== Homo sapiens Tumor protein p53-inducible protein 11 (Trp53i11) ==

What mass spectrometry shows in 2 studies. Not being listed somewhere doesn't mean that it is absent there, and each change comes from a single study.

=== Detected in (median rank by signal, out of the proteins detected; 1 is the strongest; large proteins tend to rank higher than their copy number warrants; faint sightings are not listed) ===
- jejunal enteroids; no. 2600 of 6700 (1 study)
- embryonic stem cells; no. 3400 of 6900 (1 study)
- jejunal enterocytes; no. 4000 of 6200 (1 study)
- jejunal mucosa; no. 4500 of 6400 (1 study)

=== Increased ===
- basal-out suspension culture vs Matrigel culture, both in differentiation medium for 6 days, in human jejunal enteroids derived from adult stem cells: 2.4x (n=4)